## CATC (Catalase isozyme C), Oryza sativa

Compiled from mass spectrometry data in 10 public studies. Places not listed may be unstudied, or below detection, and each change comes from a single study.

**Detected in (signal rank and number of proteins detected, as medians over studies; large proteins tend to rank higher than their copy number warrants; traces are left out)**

- leaf [no. 61 of 6200 (7 studies, 21 to 260)]
- leaf (Oryza sativa with Schizotetranychus oryzae) [no. 52 of 510 (1 study)]
- seedling [no. 270 of 4200 (1 study)]
- seed [no. 370 of 6000 (1 study)]
- leaf (Oryza sativa with Magnaporthe oryzae) [no. 540 of 2300 (1 study)]
- shoot [no. 740 of 4300 (1 study)]
- shoot (Oryza sativa with Rhizoctonia solani) [no. 1100 of 4300 (1 study)]

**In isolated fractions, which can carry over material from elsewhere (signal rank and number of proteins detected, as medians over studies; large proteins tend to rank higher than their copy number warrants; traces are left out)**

- chloroplasts, membranes [no. 110 of 440 (1 study)]